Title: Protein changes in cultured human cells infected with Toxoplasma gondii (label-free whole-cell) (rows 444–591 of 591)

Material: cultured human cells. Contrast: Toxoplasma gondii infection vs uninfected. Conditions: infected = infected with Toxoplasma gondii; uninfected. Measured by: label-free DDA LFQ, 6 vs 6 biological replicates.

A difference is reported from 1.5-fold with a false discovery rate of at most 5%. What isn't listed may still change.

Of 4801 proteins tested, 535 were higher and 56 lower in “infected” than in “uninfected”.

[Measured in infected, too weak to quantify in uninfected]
gene,protein_id,protein,replicates_detected
TGGT1_216650,S7UKW3,S15 sporozoite-expressed protein,6/6
TGGT1_299210,A0A125YWQ6,CTP synthase,6/6
TGGT1_311230,S7UU25,Transmembrane protein,5/6
TGGT1_273960,S7V3I2,Chaperonin GroS protein,6/6
TGGT1_248810,S7V0H2,Nuclear factor NF7,6/6
TGGT1_246130,S7V152,Serpin (Serine proteinase inhibitor) superfamily protein,6/6
TGGT1_224460,S7UWT6,Putative aminopeptidase n,6/6
TGGT1_252290,A0A125YIC7,Importin subunit alpha,6/6
TGGT1_251930,A0A125YZQ9,Enoyl-acyl carrier reductase ENR,6/6
TGGT1_217680,S7V1J5,Uncharacterized protein,6/6
TGGT1_300280,S7UFN1,Sm protein B,6/6
TGGT1_313410,S7W860,Proteasome 26S regulatory subunit,6/6
TGGT1_228190,A0A125YGD9,"Putative eukaryotic initiation factor-3, subunit 5",6/6
TGGT1_315270,A0A125YNA2,Uncharacterized protein,6/6
TGGT1_319340,S7UK33,Kelch motif protein,5/6
TGGT1_269442,S7V4T6,Calmodulin,6/6
TGGT1_278870,S7UZI5,Myosin F,6/6
TGGT1_280380,S7W2K3,poly(ADP-ribose) glycohydrolase,6/6
TGGT1_263080,A0A125YLH9,Uncharacterized protein,6/6
TGGT1_217570,S7WHM0,Ribosomal protein RPS27,6/6
TGGT1_286590,S7VWS9,Microtubule associated protein SPM2,6/6
TGGT1_318310,S7VTA7,Transketolase,6/6
TGGT1_290160,S7UPZ2,Putative sortilin,6/6
TGGT1_203600,S7UVX0,Transmembrane protein,6/6
TGGT1_263520,S7UXQ8,Microtubule associated protein SPM1,6/6
TGGT1_262040,S7UXN8,Eukaryotic translation initiation factor 3 subunit K,6/6
TGGT1_226570,A0A125YGY8,Uncharacterized protein,6/6
TGGT1_262050,S7UY96,Rhoptry kinase family protein ROP39,6/6
TGGT1_203990,S7UUD9,Rhoptry protein ROP12,6/6
TGGT1_223590,S7UWB3,proteasome endopeptidase complex,6/6
TGGT1_258060,S7W7F1,Putative myosin heavy chain,6/6
TGGT1_247220,S7V1E9,Nudix-type motif 9 isoform a family protein,6/6
TGGT1_239500,A0A125YQC3,Proteasome subunit alpha type,6/6
TGGT1_262380,A0A125YIN4,Elongation factor Tu,6/6
TGGT1_293360,A0A125YR46,Uncharacterized protein,6/6
TGGT1_249990,S7V0P7,Microtubule-binding protein,6/6
TGGT1_305050,A0A125YT25,Calmodulin,6/6
TGGT1_253290,S7W1N6,valine--tRNA ligase,6/6
TGGT1_221470,S7UKF9,Uncharacterized protein,6/6
TGGT1_210840,S7UKP6,arginine--tRNA ligase,6/6
TGGT1_251540,A0A125YWK4,Dense granule protein GRA9,6/6
TGGT1_306650,S7UHB8,DUF6827 domain-containing protein,6/6
TGGT1_265330,A0A125YY75,Putative cell-cycle-associated protein kinase GSK,6/6
TGGT1_273870,S7V4B2,SWI2/SNF2 ISWI-like (AT hook),5/6
TGGT1_252220,S7VVZ4,Hsp70-Hsp90 organising protein,6/6
TGGT1_239752,S7URT9,"N-acetylgalactosaminide beta-1,3-galactosyltransferase",6/6
TGGT1_202370,A0A125YJE9,T-complex protein 1 subunit epsilon,6/6
TGGT1_232130,S7WBP6,Uncharacterized protein,6/6
TGGT1_220240,S7UH01,Transmembrane protein,6/6
TGGT1_219140,A0A125YHV0,EF-1 guanine nucleotide exchange domain-containing protein,6/6
TGGT1_249180,A0A125YXY2,Bifunctional dihydrofolate reductase-thymidylate synthase,6/6
TGGT1_258470,A0A125YLP8,Inner membrane complex protein 24,5/6
TGGT1_292920,A0A125YFW1,Putative heat shock protein 75,6/6
TGGT1_230420,A0A125YSA2,P-type Ca(2+) transporter,6/6
TGGT1_240690,A0A125YNS1,S-adenosylmethionine synthase,5/6
TGGT1_226980,A0A125YGS8,Uncharacterized protein,6/6
TGGT1_263850,S7UXI4,Uncharacterized protein,6/6
TGGT1_305340,S7VWG3,Corepressor complex CRC230,6/6
TGGT1_211290,S7UKJ6,Rhoptry protein ROP15,6/6
TGGT1_312150,S7UST7,Transmembrane protein,6/6
TGGT1_313010,S7W8B2,RNA helicase,6/6
TGGT1_224350A,S7WBR7,Putative aminopeptidase N,6/6
TGGT1_207170,A0A125YZN9,Transmembrane protein,6/6
TGGT1_290700,S7W4F0,Transmembrane protein,6/6
TGGT1_293340,A0A125YKE1,Putative ran binding family protein 1,6/6
TGGT1_279380,A0A125YTY1,Uncharacterized protein,6/6
TGGT1_268835,S7V493,Uncharacterized protein,6/6
TGGT1_411430,S7UG16,Rhoptry protein ROP5,6/6
TGGT1_251880,S7V0F3,tyrosine--tRNA ligase,6/6
TGGT1_244250,S7UEL7,Uncharacterized protein,6/6
TGGT1_300310,S7UGY0,"26S proteasome regulatory subunit, S6a family AAA ATpase",6/6
TGGT1_289540,A0A125YZN8,Uncharacterized protein,6/6
TGGT1_257490,S7UZ96,Prefoldin subunit 3,6/6
TGGT1_207370,S7VYC5,Uncharacterized protein,5/6
TGGT1_297880,A0A125YME3,Dense granule protein DG32,6/6
TGGT1_308860,S7UT19,Uncharacterized protein,6/6
TGGT1_289750,A0A125YNY4,Ribosomal-ubiquitin protein RPL40,5/6
TGGT1_289680,A0A125YY15,Ras-related protein Rab11,6/6
TGGT1_300200,A0A125YP80,Histone H2A,6/6
TGGT1_253900,S7ULV4,Delta-aminolevulinic acid dehydratase,6/6
TGGT1_236910,A0A125YHP4,Putative U2 snRNP auxiliary factor,6/6
TGGT1_226030,A0A125YVN2,AGC kinase,6/6
TGGT1_309560,S7US63,Nmda receptor glutamate-binding chain,6/6
TGGT1_243950,A0A125YRG2,Prohibitin,6/6
TGGT1_239530,S7W031,alanine--glyoxylate transaminase,6/6
TGGT1_264040,S7UXU8,Uncharacterized protein,6/6
TGGT1_249590,A0A125YVM8,Proteasome subunit alpha type,6/6
TGGT1_293740,S7UIQ1,Uncharacterized protein,5/6
TGGT1_297810,S7UKR8,Uncharacterized protein,6/6
TGGT1_223920,S7UWM8,Rhoptry neck protein RON3,5/6
TGGT1_313640,A0A125YXY4,Transmembrane protein,6/6
TGGT1_228630,S7W631,MIR domain-containing protein,6/6
TGGT1_310070,A0A125YVY5,Putative methyltransferase,6/6
TGGT1_314100,S7W2F0,peptidylprolyl isomerase,6/6
TGGT1_209160,S7UJD9,Glycylpeptide N-tetradecanoyltransferase,6/6
TGGT1_219520,A0A125YYW7,Histone arginine methyltransferase PRMT1,5/6
TGGT1_310040,S7UTA2,Putative ubiquitin conjugating enzyme E2,5/6
TGGT1_315490,S7VV52,Rhoptry protein ROP10,6/6
TGGT1_231410,S7V2T0,Uncharacterized protein,6/6
TGGT1_319350,A0A125YRK7,SAG-related sequence SRS17B,6/6
TGGT1_202870,S7W3P9,SAP domain-containing protein,6/6
TGGT1_294898,S7VXI5,Tetratricopeptide repeat-containing protein,6/6
TGGT1_252360,S7VW28,non-specific serine/threonine protein kinase,6/6
TGGT1_228210,A0A125YUA9,26S proteasome regulatory subunit,6/6
TGGT1_230450,S7WIM0,GMP synthase [glutamine-hydrolyzing],5/6
TGGT1_226000,A0A125YRE2,Putative ATP synthase,6/6
TGGT1_257350,S7W7S7,Putative eukaryotic translation initiation factor,6/6
TGGT1_213280,A0A125YZD2,SAG-related sequence SRS25,6/6
TGGT1_257990,S7UZ38,Putative heat shock protein 101,6/6
TGGT1_233500,S7V3N4,Triosephosphate isomerase,6/6
TGGT1_208450,A0A125YJP6,Protease inhibitor PI2,6/6
TGGT1_316340,S7ULE0,Inner membrane complex protein 22,6/6
TGGT1_206510,S7UUS1,Toxolysin TLN4,6/6
TGGT1_293580,A0A125YPK4,Prefoldin subunit protein,6/6
TGGT1_232600,S7V2V6,"Phospholipase, patatin family protein",6/6
TGGT1_220100,S7VVA0,ribose-phosphate diphosphokinase,6/6
TGGT1_239490,S7W6J0,2-oxoisovalerate dehydrogenase subunit alpha,5/6
TGGT1_289830,A0A125YIM0,Eukaryotic translation initiation factor 3 subunit I,6/6
TGGT1_309740,A0A125YS34,Small nuclear ribonucleoprotein Sm D3,6/6
TGGT1_258170,A0A125YG76,Uncharacterized protein,6/6
TGGT1_223680,S7UWA0,Ubiquitin family protein,5/6
TGGT1_298610,S7ULJ6,GYF domain-containing protein,6/6
TGGT1_269885A,S7V3X7,Rhoptry metalloprotease toxolysin TLN1,5/6
TGGT1_278830,S7UZN8,Glucose-6-phosphate 1-dehydrogenase,6/6
TGGT1_282170,S7UVP7,CRAL/TRIO domain protein,6/6
TGGT1_319870,S7UK71,Ubiquitin-conjugating enzyme subfamily protein,5/6
TGGT1_207640,S7UJP0,isoleucine--tRNA ligase,6/6
TGGT1_215775,A0A125YM30,Rhoptry protein ROP8,6/6
TGGT1_202530,S7WAH7,aspartate--tRNA ligase,6/6
TGGT1_226380,S7W5P1,Transmembrane protein,6/6
TGGT1_205510,S7UUJ5,Putative nucleolar protein 5,6/6
TGGT1_314400,A0A125YX30,3-methyl-2-oxobutanoate dehydrogenase (2-methylpropanoyl-transferring),6/6
TGGT1_263060,S7UY70,Proteasome/cyclosome repeat-containing protein,6/6
TGGT1_263870,S7WDQ1,glutamate--tRNA ligase,6/6
TGGT1_304710,S7UUD7,Eukaryotic peptide chain release factor subunit 1,6/6
TGGT1_273130,S7WJQ2,SAG-related sequence SRS30A,6/6
TGGT1_291600,S7UPV3,Gamma interferon inducible lysosomal thiol reductase (GILT) protein,5/6
TGGT1_252630,S7UN87,Uncharacterized protein,6/6
TGGT1_220860,A0A125YVU2,RNA helicase,6/6
TGGT1_266460,A0A125YUS7,Putative small ubiquitin family modifier,6/6
TGGT1_235020,S7UVW7,Beta'-coat protein,6/6
TGGT1_306060,A0A125YNG1,Rhoptry neck protein RON8,6/6
TGGT1_270360,S7WD71,Uncharacterized protein,6/6
TGGT1_299810,S7UGP2,cysteine--tRNA ligase,6/6
TGGT1_229650,A0A125YQX3,ubiquitinyl hydrolase 1,6/6
TGGT1_214210,A0A125YRK0,rRNA pseudouridine synthase,6/6
TGGT1_230180,S7WIN8,Uncharacterized protein,6/6
TGGT1_280710,S7UUN4,Proteasome subunit beta,6/6